== chitinase (Os09g0494200) in Oryza sativa ==

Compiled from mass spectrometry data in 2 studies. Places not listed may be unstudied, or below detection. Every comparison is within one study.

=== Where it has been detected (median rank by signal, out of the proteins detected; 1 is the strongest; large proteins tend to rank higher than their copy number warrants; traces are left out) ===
  shoot; rank 2200 of 4300 (1 study)
  shoot (Oryza sativa with Rhizoctonia solani); rank 2300 of 4300 (1 study)
  seed; rank 3200 of 6000 (1 study)
  leaf; rank 3700 of 7800 (1 study)